Whole-cell proteome of human THP-1 monocytic cells, wild-type and YWHAB knockout, with and without lipopolysaccharide (1 to 500 of 4004)

THP-1 is a human monocytic cell line derived from childhood acute monocytic leukemia and is widely used as a model for monocytes and macrophages. Here, clones carrying CRISPR-induced frameshift mutations in YWHAB, which encodes the adaptor protein 14-3-3β, and control clones were either left untreated or exposed to bacterial lipopolysaccharide. Whole-cell lysates were analyzed by label-free mass spectrometry. This list ranks proteins across these conditions taken together.

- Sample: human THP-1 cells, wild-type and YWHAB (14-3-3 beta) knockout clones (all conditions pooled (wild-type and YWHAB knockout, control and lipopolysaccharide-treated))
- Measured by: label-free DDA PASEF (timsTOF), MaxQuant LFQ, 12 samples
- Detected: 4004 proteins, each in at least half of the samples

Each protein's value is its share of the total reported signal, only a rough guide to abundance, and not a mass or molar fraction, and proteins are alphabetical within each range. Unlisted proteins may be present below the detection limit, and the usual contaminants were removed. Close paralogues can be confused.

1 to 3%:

| symbol | description |
| --- | --- |
| ACTG1 | Actin, cytoplasmic 2 |
| GAPDH | Glyceraldehyde-3-phosphate dehydrogenase |
| H2AC18/H2AC11/H2AC14/… | Histone H2A type 2-A |

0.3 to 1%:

| gene | protein |
| --- | --- |
| ACTB | Actin, cytoplasmic 1 |
| ACTC1/ACTA2/ACTG2/… | Actin, alpha cardiac muscle 1 |
| ALDOA | Fructose-bisphosphate aldolase A |
| ATP5F1B | ATP synthase F(1) complex subunit beta, mitochondrial |
| CAP1 | Adenylyl cyclase-associated protein 1 |
| CFL1 | Cofilin-1 |
| CLIC1 | Chloride intracellular channel protein 1 |
| EEF1A1/EEF1A1P5 | Elongation factor 1-alpha 1 |
| ENO1 | Alpha-enolase |
| H2BC12/H2BC12L | Histone H2B type 1-K |
| H3C15 | Histone H3.2 |
| H4C1 | Histone H4 |
| HNRNPA2B1 | Heterogeneous nuclear ribonucleoproteins A2/B1 |
| HNRNPC | Heterogeneous nuclear ribonucleoproteins C1/C2 |
| HNRNPH1 | Heterogeneous nuclear ribonucleoprotein H |
| HSP90AA1 | Heat shock protein HSP 90-alpha |
| HSP90AB1 | Heat shock protein HSP 90-beta |
| HSPA5 | Endoplasmic reticulum chaperone BiP |
| HSPA8 | Heat shock cognate 71 kDa protein |
| HSPD1 | 60 kDa heat shock protein, mitochondrial |
| HSPE1 | 10 kDa heat shock protein, mitochondrial |
| LCP1 | Plastin-2 |
| LGALS1 | Galectin-1 |
| MIF | Macrophage migration inhibitory factor |
| MSN | Moesin |
| NPM1 | Nucleophosmin |
| PFN1 | Profilin-1 |
| PGK1 | Phosphoglycerate kinase 1 |
| PKM | Pyruvate kinase PKM |
| PPIA | Peptidyl-prolyl cis-trans isomerase A |
| PPIB | Peptidyl-prolyl cis-trans isomerase B |
| PTMA | Prothymosin alpha |
| RPS27A/UBC/UBB | Ubiquitin-ribosomal protein eS31 fusion protein |
| TMSB4X | Thymosin beta-4 |
| TPI1 | Triosephosphate isomerase |
| TUBA1B | Tubulin alpha-1B chain |
| TUBB | Tubulin beta chain |
| TUBB4B | Tubulin beta-4B chain |

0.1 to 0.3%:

| gene | protein name |
| --- | --- |
| ABRACL | Costars family protein ABRACL |
| ACTN4 | Alpha-actinin-4 |
| ACTR3 | Actin-related protein 3 |
| ANP32A | Acidic leucine-rich nuclear phosphoprotein 32 family member A |
| ANXA4 | Annexin A4 |
| ARHGDIA | Rho GDP-dissociation inhibitor 1 |
| ARHGDIB | Rho GDP-dissociation inhibitor 2 |
| ATP5F1A | ATP synthase F(1) complex subunit alpha, mitochondrial |
| ATP5PD | ATP synthase peripheral stalk subunit d, mitochondrial |
| ATP5PO | ATP synthase peripheral stalk subunit OSCP, mitochondrial |
| CALM3/CALM2/CALM1 | Calmodulin-3 |
| CALR | Calreticulin |
| CANX | Calnexin |
| CAT | Catalase |
| CBL | E3 ubiquitin-protein ligase CBL |
| CBX3 | Chromobox protein homolog 3 |
| CCT2 | T-complex protein 1 subunit beta |
| CCT3 | T-complex protein 1 subunit gamma |
| CCT5 | T-complex protein 1 subunit epsilon |
| CCT6A | T-complex protein 1 subunit zeta |
| CCT8 | T-complex protein 1 subunit theta |
| CES1 | Liver carboxylesterase 1 |
| COX5A | Cytochrome c oxidase subunit 5A, mitochondrial |
| CTSG | Cathepsin G |
| DBI | Acyl-CoA-binding protein |
| DDX39B | Spliceosome RNA helicase DDX39B |
| DUT | Deoxyuridine 5'-triphosphate nucleotidohydrolase, mitochondrial |
| EEF1G | Elongation factor 1-gamma |
| EEF2 | Elongation factor 2 |
| EIF4A1 | Eukaryotic initiation factor 4A-I |
| ERH | Enhancer of rudimentary homolog |
| ERP29 | Endoplasmic reticulum resident protein 29 |
| FASN | Fatty acid synthase |
| FH | Fumarate hydratase, mitochondrial |
| GLO1 | Lactoylglutathione lyase |
| GPI | Glucose-6-phosphate isomerase |
| GSTP1 | Glutathione S-transferase P |
| H1-3 | Histone H1.3 |
| H1-4/H1-1 | Histone H1.4 |
| H1-5 | Histone H1.5 |
| H2AZ2/H2AZ1 | Histone H2A.V |
| H2BC11 | Histone H2B type 1-J |
| H2BC4 | Histone H2B type 1-C/E/F/G/I |
| H3-7 | Histone H3-7 |
| H3C1/H3-5 | Histone H3.1 |
| HARS2 | Histidine--tRNA ligase, mitochondrial |
| HMGB1/HMGB1P1 | High mobility group protein B1 |
| HNRNPA1/HNRNPA1L2 | Heterogeneous nuclear ribonucleoprotein A1 |
| HNRNPA3 | Heterogeneous nuclear ribonucleoprotein A3 |
| HNRNPD | Heterogeneous nuclear ribonucleoprotein D0 |
| HNRNPK | Heterogeneous nuclear ribonucleoprotein K |
| HNRNPL | Heterogeneous nuclear ribonucleoprotein L |
| HNRNPM | Heterogeneous nuclear ribonucleoprotein M |
| HNRNPU | Heterogeneous nuclear ribonucleoprotein U |
| HSP90B1 | Endoplasmin |
| HSPA9 | Stress-70 protein, mitochondrial |
| HSPB1 | Heat shock protein beta-1 |
| IDH2 | Isocitrate dehydrogenase [NADP], mitochondrial |
| LDHA | L-lactate dehydrogenase A chain |
| LDHB | L-lactate dehydrogenase B chain |
| LMNB1 | Lamin-B1 |
| MACROH2A1 | Core histone macro-H2A.1 |
| MDH1 | Malate dehydrogenase, cytoplasmic |
| MDH2 | Malate dehydrogenase, mitochondrial |
| METAP2 | Methionine aminopeptidase 2 |
| MYL6 | Myosin light polypeptide 6 |
| NCL | Nucleolin |
| NME1 | Nucleoside diphosphate kinase A |
| NME2/NME2P1 | Nucleoside diphosphate kinase B |
| NONO | Non-POU domain-containing octamer-binding protein |
| P4HB | Protein disulfide-isomerase |
| PA2G4 | Proliferation-associated protein 2G4 |
| PCBP1 | Poly(rC)-binding protein 1 |
| PCBP2 | Poly(rC)-binding protein 2 |
| PCNA | Proliferating cell nuclear antigen |
| PDIA3 | Protein disulfide-isomerase A3 |
| PDIA6 | Protein disulfide-isomerase A6 |
| PGAM1 | Phosphoglycerate mutase 1 |
| PGD | 6-phosphogluconate dehydrogenase, decarboxylating |
| POLR2B | DNA-directed RNA polymerase II subunit RPB2 |
| PPT1 | Palmitoyl-protein thioesterase 1 |
| PRDX6 | Peroxiredoxin-6 |
| PRTN3 | Myeloblastin |
| PTBP1 | Polypyrimidine tract-binding protein 1 |
| PTGES3 | Prostaglandin E synthase 3 |
| RACK1 | Small ribosomal subunit protein RACK1 |
| RAN | GTP-binding nuclear protein Ran |
| RPL11 | Large ribosomal subunit protein uL5 |
| RPL12 | Large ribosomal subunit protein uL11 |
| RPL13 | Large ribosomal subunit protein eL13 |
| RPL18 | Large ribosomal subunit protein eL18 |
| RPL19 | Large ribosomal subunit protein eL19 |
| RPL22 | Large ribosomal subunit protein eL22 |
| RPL23A | Large ribosomal subunit protein uL23 |
| RPL29 | Large ribosomal subunit protein eL29 |
| RPL30 | Large ribosomal subunit protein eL30 |
| RPL32 | Large ribosomal subunit protein eL32 |
| RPL5 | Large ribosomal subunit protein uL18 |
| RPL6 | Large ribosomal subunit protein eL6 |
| RPL7 | Large ribosomal subunit protein uL30 |
| RPL7A | Large ribosomal subunit protein eL8 |
| RPL9 | Large ribosomal subunit protein uL6 |
| RPLP0/RPLP0P6 | Large ribosomal subunit protein uL10 |
| RPLP1 | Large ribosomal subunit protein P1 |
| RPLP2 | Large ribosomal subunit protein P2 |
| RPS12 | Small ribosomal subunit protein eS12 |
| RPS13 | Small ribosomal subunit protein uS15 |
| RPS14 | Small ribosomal subunit protein uS11 |
| RPS18 | Small ribosomal subunit protein uS13 |
| RPS19 | Small ribosomal subunit protein eS19 |
| RPS2 | Small ribosomal subunit protein uS5 |
| RPS21 | Small ribosomal subunit protein eS21 |
| RPS24 | Small ribosomal subunit protein eS24 |
| RPS25 | Small ribosomal subunit protein eS25 |
| RPS3 | Small ribosomal subunit protein uS3 |
| RPS4X | Small ribosomal subunit protein eS4, X isoform |
| RPS5 | Small ribosomal subunit protein uS7 |
| RPS7 | Small ribosomal subunit protein eS7 |
| RPS8 | Small ribosomal subunit protein eS8 |
| RPSA/RPSA2 | Small ribosomal subunit protein uS2 |
| S100A11 | Protein S100-A11 |
| S100A8 | Protein S100-A8 |
| S100A9 | Protein S100-A9 |
| SFPQ | Splicing factor, proline- and glutamine-rich |
| SRP14 | Signal recognition particle 14 kDa protein |
| SRP9 | Signal recognition particle 9 kDa protein |
| SRSF1 | Serine/arginine-rich splicing factor 1 |
| SRSF3 | Serine/arginine-rich splicing factor 3 |
| STMN1 | Stathmin |
| SUMO2 | Small ubiquitin-related modifier 2 |
| SYNCRIP | Heterogeneous nuclear ribonucleoprotein Q |
| TAGLN2 | Transgelin-2 |
| TALDO1 | Transaldolase |
| TCP1 | T-complex protein 1 subunit alpha |
| TKT | Transketolase |
| TKTL1 | Transketolase-like protein 1 |
| TMSB10 | Thymosin beta-10 |
| TPM3 | Tropomyosin alpha-3 chain |
| TRIM28 | Transcription intermediary factor 1-beta |
| UBA1 | Ubiquitin-like modifier-activating enzyme 1 |
| XRCC5 | X-ray repair cross-complementing protein 5 |
| YWHAE | 14-3-3 protein epsilon |
| YWHAZ | 14-3-3 protein zeta/delta |

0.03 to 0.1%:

| gene | description |
| --- | --- |
| ACAT1 | Acetyl-CoA acetyltransferase, mitochondrial |
| ACAT2 | Acetyl-CoA acetyltransferase, cytosolic |
| ACLY | ATP-citrate synthase |
| ACTN1 | Alpha-actinin-1 |
| ACTR2 | Actin-related protein 2 |
| ADSS2 | Adenylosuccinate synthetase isozyme 2 |
| AGPS | Alkyldihydroxyacetonephosphate synthase, peroxisomal |
| AHCY | Adenosylhomocysteinase |
| AK2 | Adenylate kinase 2, mitochondrial |
| AKR7A2 | Aflatoxin B1 aldehyde reductase member 2 |
| ALDH2 | Aldehyde dehydrogenase, mitochondrial |
| ALYREF | THO complex subunit 4 |
| ANKLE2 | Ankyrin repeat and LEM domain-containing protein 2 |
| ANXA5 | Annexin A5 |
| ANXA6 | Annexin A6 |
| ARPC1B | Actin-related protein 2/3 complex subunit 1B |
| ARPC2 | Actin-related protein 2/3 complex subunit 2 |
| ARPC3 | Actin-related protein 2/3 complex subunit 3 |
| ARPC4 | Actin-related protein 2/3 complex subunit 4 |
| ARPC5 | Actin-related protein 2/3 complex subunit 5 |
| ATIC | Bifunctional purine biosynthesis protein ATIC |
| ATP5F1C | ATP synthase F(1) complex subunit gamma, mitochondrial |
| AZU1 | Azurocidin |
| B2M | Beta-2-microglobulin |
| BASP1 | Brain acid soluble protein 1 |
| BTF3 | Transcription factor BTF3 |
| C1QBP | Complement component 1 Q subcomponent-binding protein, mitochondrial |
| CA2 | Carbonic anhydrase 2 |
| CACYBP | Calcyclin-binding protein |
| CAPG | Macrophage-capping protein |
| CAPRIN1 | Caprin-1 |
| CAPZA1 | F-actin-capping protein subunit alpha-1 |
| CBR1 | Carbonyl reductase [NADPH] 1 |
| CCT4 | T-complex protein 1 subunit delta |
| CCT7 | T-complex protein 1 subunit eta |
| CDC42 | Cell division control protein 42 homolog |
| CDV3 | Protein CDV3 homolog |
| CHI3L1 | Chitinase-3-like protein 1 |
| CLPP | ATP-dependent Clp protease proteolytic subunit, mitochondrial |
| CLTC | Clathrin heavy chain 1 |
| CNN2 | Calponin-2 |
| CNPY2 | Protein canopy homolog 2 |
| COMT | Catechol O-methyltransferase |
| COPB2 | Coatomer subunit beta' |
| COPE | Coatomer subunit epsilon |
| COPG1 | Coatomer subunit gamma-1 |
| CORO1A | Coronin-1A |
| COX5B | Cytochrome c oxidase subunit 5B, mitochondrial |
| COX6B1 | Cytochrome c oxidase subunit 6B1 |
| CPS1 | Carbamoyl-phosphate synthase [ammonia], mitochondrial |
| CS | Citrate synthase, mitochondrial |
| CSDE1 | Cold shock domain-containing protein E1 |
| CSE1L | Exportin-2 |
| CSTB | Cystatin-B |
| CTPS1 | CTP synthase 1 |
| CTSD | Cathepsin D |
| CUTA | Protein CutA |
| DDOST | Dolichyl-diphosphooligosaccharide--protein glycosyltransferase 48 kDa subunit |
| DDT/DDTL | D-dopachrome decarboxylase |
| DDX17 | Probable ATP-dependent RNA helicase DDX17 |
| DDX21 | Nucleolar RNA helicase 2 |
| DDX3X | ATP-dependent RNA helicase DDX3X |
| DDX5 | Probable ATP-dependent RNA helicase DDX5 |
| DHX9 | ATP-dependent RNA helicase A |
| DLD | Dihydrolipoyl dehydrogenase, mitochondrial |
| DLG1 | Disks large homolog 1 |
| DYNLL1 | Dynein light chain 1, cytoplasmic |
| ECH1 | Delta(3,5)-Delta(2,4)-dienoyl-CoA isomerase, mitochondrial |
| EEF1B2 | Elongation factor 1-beta |
| EEF1D | Elongation factor 1-delta |
| EIF2S1 | Eukaryotic translation initiation factor 2 subunit 1 |
| EIF2S3/EIF2S3B | Eukaryotic translation initiation factor 2 subunit 3 |
| EIF3A | Eukaryotic translation initiation factor 3 subunit A |
| EIF3B | Eukaryotic translation initiation factor 3 subunit B |
| EIF4A3 | Eukaryotic initiation factor 4A-III |
| EIF5A/EIF5AL1/EIF5A2 | Eukaryotic translation initiation factor 5A-1 |
| ELAVL1 | ELAV-like protein 1 |
| EML4 | Echinoderm microtubule-associated protein-like 4 |
| EPRS1 | Bifunctional glutamate/proline--tRNA ligase |
| ESD | S-formylglutathione hydrolase |
| ESYT1 | Extended synaptotagmin-1 |
| ETF1 | Eukaryotic peptide chain release factor subunit 1 |
| EZR | Ezrin |
| FAU | Ubiquitin-like FUBI-ribosomal protein eS30 fusion protein |
| FDPS | Farnesyl pyrophosphate synthase |
| FKBP1A | Peptidyl-prolyl cis-trans isomerase FKBP1A |
| FLNA | Filamin-A |
| FUBP1 | Far upstream element-binding protein 1 |
| FUS | RNA-binding protein FUS |
| G3BP1 | Ras GTPase-activating protein-binding protein 1 |
| G6PD | Glucose-6-phosphate 1-dehydrogenase |
| GANAB | Neutral alpha-glucosidase AB |
| GARS1 | Glycine--tRNA ligase |
| GART | Trifunctional purine biosynthetic protein adenosine-3 |
| GDI2 | Rab GDP dissociation inhibitor beta |
| GMFG | Glia maturation factor gamma |
| GNAI2 | Guanine nucleotide-binding protein G(i) subunit alpha-2 |
| GNB1 | Guanine nucleotide-binding protein G(I)/G(S)/G(T) subunit beta-1 |
| GSN | Gelsolin |
| GSTO1 | Glutathione S-transferase omega-1 |
| H2AC21 | Histone H2A type 2-B |
| H2AX | Histone H2AX |
| HADHA | Trifunctional enzyme subunit alpha, mitochondrial |
| HDGF | Hepatoma-derived growth factor |
| HINT1 | Adenosine 5'-monophosphoramidase HINT1 |
| HMGA1 | High mobility group protein HMG-I/HMG-Y |
| HMGB2 | High mobility group protein B2 |
| HMGB3 | High mobility group protein B3 |
| HMGN2 | Non-histone chromosomal protein HMG-17 |
| HNRNPDL | Heterogeneous nuclear ribonucleoprotein D-like |
| HNRNPF | Heterogeneous nuclear ribonucleoprotein F |
| HNRNPR | Heterogeneous nuclear ribonucleoprotein R |
| HSD17B10 | 3-hydroxyacyl-CoA dehydrogenase type-2 |
| HSD17B4 | Peroxisomal multifunctional enzyme type 2 |
| HSP90AB2P | Putative heat shock protein HSP 90-beta 2 |
| HSPA1A/HSPA1B | Heat shock 70 kDa protein 1A |
| HSPA4 | Heat shock 70 kDa protein 4 |
| HSPH1 | Heat shock protein 105 kDa |
| HUWE1 | E3 ubiquitin-protein ligase HUWE1 |
| HYOU1 | Hypoxia up-regulated protein 1 |
| IGF2R | Cation-independent mannose-6-phosphate receptor |
| ILF2 | Interleukin enhancer-binding factor 2 |
| ILF3 | Interleukin enhancer-binding factor 3 |
| IPO5 | Importin-5 |
| IQGAP1 | Ras GTPase-activating-like protein IQGAP1 |
| IRGQ | Immunity-related GTPase family Q protein |
| ITGB1 | Integrin beta-1 |
| ITGB2 | Integrin beta-2 |
| KARS1 | Lysine--tRNA ligase |
| KDM3B | Lysine-specific demethylase 3B |
| KHDRBS1 | KH domain-containing, RNA-binding, signal transduction-associated protein 1 |
| KHSRP | Far upstream element-binding protein 2 |
| KPNB1 | Importin subunit beta-1 |
| LAMP1 | Lysosome-associated membrane glycoprotein 1 |
| LMNA | Prelamin-A/C |
| LONP1 | Lon protease homolog, mitochondrial |
| LRPPRC | Leucine-rich PPR motif-containing protein, mitochondrial |
| LRRC59 | Leucine-rich repeat-containing protein 59 |
| LSM5 | U6 snRNA-associated Sm-like protein LSm5 |
| LYZ | Lysozyme C |
| MAT2A | S-adenosylmethionine synthase isoform type-2 |
| MATR3 | Matrin-3 |
| MCM3 | DNA replication licensing factor MCM3 |
| MCM4 | DNA replication licensing factor MCM4 |
| MCM6 | DNA replication licensing factor MCM6 |
| MCM7 | DNA replication licensing factor MCM7 |
| MNDA | Myeloid cell nuclear differentiation antigen |
| MT-CO2 | Cytochrome c oxidase subunit 2 |
| MYDGF | Myeloid-derived growth factor |
| MYH9 | Myosin-9 |
| NACA | Nascent polypeptide-associated complex subunit alpha, muscle-specific form |
| NAP1L1 | Nucleosome assembly protein 1-like 1 |
| NASP | Nuclear autoantigenic sperm protein |
| NDUFB9 | NADH dehydrogenase [ubiquinone] 1 beta subcomplex subunit 9 |
| NT5C3A | Cytosolic 5'-nucleotidase 3A |
| NUDC | Nuclear migration protein nudC |
| OLA1 | Obg-like ATPase 1 |
| PABPC1 | Polyadenylate-binding protein 1 |
| PAICS | Bifunctional phosphoribosylaminoimidazole carboxylase/phosphoribosylaminoimidazole succinocarboxamide synthetase |
| PARK7 | Parkinson disease protein 7 |
| PARP1 | Poly [ADP-ribose] polymerase 1 |
| PCMT1 | Protein-L-isoaspartate(D-aspartate) O-methyltransferase |
| PDCD6IP | Programmed cell death 6-interacting protein |
| PDIA4 | Protein disulfide-isomerase A4 |
| PEBP1 | Phosphatidylethanolamine-binding protein 1 |
| PFDN2 | Prefoldin subunit 2 |
| PHB2 | Prohibitin-2 |
| PLIN3 | Perilipin-3 |
| PNP | Purine nucleoside phosphorylase |
| PPA1 | Inorganic pyrophosphatase |
| PPIF | Peptidyl-prolyl cis-trans isomerase F, mitochondrial |
| PPIH | Peptidyl-prolyl cis-trans isomerase H |
| PPP1CA | Serine/threonine-protein phosphatase PP1-alpha catalytic subunit |
| PRDX1 | Peroxiredoxin-1 |
| PRDX2 | Peroxiredoxin-2 |
| PRDX3 | Thioredoxin-dependent peroxide reductase, mitochondrial |
| PRDX5 | Peroxiredoxin-5, mitochondrial |
| PRKCSH | Glucosidase 2 subunit beta |
| PRKDC | DNA-dependent protein kinase catalytic subunit |
| PRPF19 | Pre-mRNA-processing factor 19 |
| PRPF8 | Pre-mRNA-processing-splicing factor 8 |
| PSMA1 | Proteasome subunit alpha type-1 |
| PSMA2 | Proteasome subunit alpha type-2 |
| PSMA3 | Proteasome subunit alpha type-3 |
| PSMA4 | Proteasome subunit alpha type-4 |
| PSMA5 | Proteasome subunit alpha type-5 |
| PSMA6 | Proteasome subunit alpha type-6 |
| PSMA7 | Proteasome subunit alpha type-7 |
| PSMB4 | Proteasome subunit beta type-4 |
| PUF60 | Poly(U)-binding-splicing factor PUF60 |
| PYCARD | Apoptosis-associated speck-like protein containing a CARD |
| PYGL | Glycogen phosphorylase, liver form |
| RAB11B/RAB11A | Ras-related protein Rab-11B |
| RAB1A | Ras-related protein Rab-1A |
| RAB7A | Ras-related protein Rab-7a |
| RAC2 | Ras-related C3 botulinum toxin substrate 2 |
| RAP1B/RAP1BL | Ras-related protein Rap-1b |
| RARS1 | Arginine--tRNA ligase, cytoplasmic |
| RBBP4 | Histone-binding protein RBBP4 |
| RBM12B | RNA-binding protein 12B |
| RBM3 | RNA-binding protein 3 |
| RBM39 | RNA-binding protein 39 |
| RBMX | RNA-binding motif protein, X chromosome |
| RHOA | Transforming protein RhoA |
| RNH1 | Ribonuclease inhibitor |
| RPE | Ribulose-phosphate 3-epimerase |
| RPL10 | Large ribosomal subunit protein uL16 |
| RPL10A | Large ribosomal subunit protein uL1 |
| RPL13A | Large ribosomal subunit protein uL13 |
| RPL14 | Large ribosomal subunit protein eL14 |
| RPL15 | Large ribosomal subunit protein eL15 |
| RPL17 | Large ribosomal subunit protein uL22 |
| RPL18A | Large ribosomal subunit protein eL20 |
| RPL21 | Large ribosomal subunit protein eL21 |
| RPL23 | Large ribosomal subunit protein uL14 |
| RPL24 | Large ribosomal subunit protein eL24 |
| RPL26 | Large ribosomal subunit protein uL24 |
| RPL27 | Large ribosomal subunit protein eL27 |
| RPL27A | Large ribosomal subunit protein uL15 |
| RPL28 | Large ribosomal subunit protein eL28 |
| RPL3 | Large ribosomal subunit protein uL3 |
| RPL34 | Large ribosomal subunit protein eL34 |
| RPL35A | Large ribosomal subunit protein eL33 |
| RPL37A | Large ribosomal subunit protein eL43 |
| RPL4 | Large ribosomal subunit protein uL4 |
| RPN1 | Dolichyl-diphosphooligosaccharide--protein glycosyltransferase subunit 1 |
| RPN2 | Dolichyl-diphosphooligosaccharide--protein glycosyltransferase subunit 2 |
| RPS10 | Small ribosomal subunit protein eS10 |
| RPS11 | Small ribosomal subunit protein uS17 |
| RPS15A | Small ribosomal subunit protein uS8 |
| RPS16 | Small ribosomal subunit protein uS9 |
| RPS17 | Small ribosomal subunit protein eS17 |
| RPS20 | Small ribosomal subunit protein uS10 |
| RPS23 | Small ribosomal subunit protein uS12 |
| RPS26/RPS26P11 | Small ribosomal subunit protein eS26 |
| RPS27 | Small ribosomal subunit protein eS27 |
| RPS28 | Small ribosomal subunit protein eS28 |
| RPS29 | Small ribosomal subunit protein uS14 |
| RPS3A | Small ribosomal subunit protein eS1 |
| RPS6 | Small ribosomal subunit protein eS6 |
| RPS9 | Small ribosomal subunit protein uS4 |
| RTN3 | Reticulon-3 |
| RUVBL1 | RuvB-like 1 |
| RUVBL2 | RuvB-like 2 |
| S100A4 | Protein S100-A4 |
| SAMHD1 | Deoxynucleoside triphosphate triphosphohydrolase SAMHD1 |
| SCP2 | Sterol carrier protein 2 |
| SEC13 | Protein SEC13 homolog |
| SEC22B | Vesicle-trafficking protein SEC22b |
| SEPTIN2 | Septin-2 |
| SERBP1 | SERPINE1 mRNA-binding protein 1 |
| SET | Protein SET |
| SF3B5 | Splicing factor 3B subunit 5 |
| SH3BGRL | Adapter SH3BGRL |
| SH3BGRL3 | SH3 domain-binding glutamic acid-rich-like protein 3 |
| SHMT2 | Serine hydroxymethyltransferase, mitochondrial |
| SLC25A3 | Solute carrier family 25 member 3 |
| SLC25A5 | ADP/ATP translocase 2 |
| SND1 | Staphylococcal nuclease domain-containing protein 1 |
| SNRPB/SNRPN | Small nuclear ribonucleoprotein-associated proteins B and B' |
| SNRPD2 | Small nuclear ribonucleoprotein Sm D2 |
| SNRPD3 | Small nuclear ribonucleoprotein Sm D3 |
| SNRPE | Small nuclear ribonucleoprotein E |
| SNRPG/SNRPGP15 | Small nuclear ribonucleoprotein G |
| SNX3 | Sorting nexin-3 |
| SOD1 | Superoxide dismutase [Cu-Zn] |
| SRSF2 | Serine/arginine-rich splicing factor 2 |
| SRSF6 | Serine/arginine-rich splicing factor 6 |
| SRSF7 | Serine/arginine-rich splicing factor 7 |
| SSB | Lupus La protein |
| ST13/ST13P4 | Hsc70-interacting protein |
| STAM | Signal transducing adapter molecule 1 |
| STIP1 | Stress-induced-phosphoprotein 1 |
| STMN2 | Stathmin-2 |
| STRAP | Serine-threonine kinase receptor-associated protein |
| SUB1 | Activated RNA polymerase II transcriptional coactivator p15 |
| SYNE1 | Nesprin-1 |
| TARS1 | Threonine--tRNA ligase 1, cytoplasmic |
| TBCA | Tubulin-specific chaperone A |
| TLN1 | Talin-1 |
| TMED10 | Transmembrane emp24 domain-containing protein 10 |
| TPP2 | Tripeptidyl-peptidase 2 |
| TPT1 | Translationally-controlled tumor protein |
| TRA2A | Transformer-2 protein homolog alpha |
| TRA2B | Transformer-2 protein homolog beta |
| TTN | Titin |
| TUBA1A/TUBA3D/TUBA3C/… | Tubulin alpha-1A chain |
| TUBA1C | Tubulin alpha-1C chain |
| TUBB6 | Tubulin beta-6 chain |
| TUBB8 | Tubulin beta-8 chain |
| TUFM | Elongation factor Tu, mitochondrial |
| TXN | Thioredoxin |
| U2AF1 | Splicing factor U2AF 35 kDa subunit |
| U2AF2 | Splicing factor U2AF 65 kDa subunit |
| UBE2D3 | Ubiquitin-conjugating enzyme E2 D3 |
| UBE2I | SUMO-conjugating enzyme UBC9 |
| UBE2N | Ubiquitin-conjugating enzyme E2 N |
| UBE2V1 | Ubiquitin-conjugating enzyme E2 variant 1 |
| UQCRC1 | Cytochrome b-c1 complex subunit 1, mitochondrial |
| UQCRC2 | Cytochrome b-c1 complex subunit 2, mitochondrial |
| VARS1 | Valine--tRNA ligase |
| VBP1 | Prefoldin subunit 3 |
| VCP | Transitional endoplasmic reticulum ATPase |
| VDAC1 | Non-selective voltage-gated ion channel VDAC1 |
| VDAC2 | Non-selective voltage-gated ion channel VDAC2 |
| VIM | Vimentin |
| VTA1 | Vacuolar protein sorting-associated protein VTA1 homolog |
| WDR1 | WD repeat-containing protein 1 |
| XRCC6 | X-ray repair cross-complementing protein 6 |
| YBX1 | Y-box-binding protein 1 |
| YEATS2 | YEATS domain-containing protein 2 |
| YWHAB | 14-3-3 protein beta/alpha |
| YWHAG | 14-3-3 protein gamma |
| YWHAH | 14-3-3 protein eta |
| YWHAQ | 14-3-3 protein theta |
| ZMPSTE24 | CAAX prenyl protease 1 homolog |

The most abundant proteins are cytoskeletal components (actins, tubulins, profilin, cofilin), glycolytic enzymes (GAPDH, aldolase, pyruvate kinase, phosphoglycerate kinase, enolase, triosephosphate isomerase), core and linker histones, and chaperones, as expected for a proliferating cell line. Myeloid features show in the high ranks of macrophage migration inhibitory factor and the leukocyte actin-bundling protein plastin-2. Because genotypes and treatments are combined, the ranking describes THP-1 cells in general and not any single condition.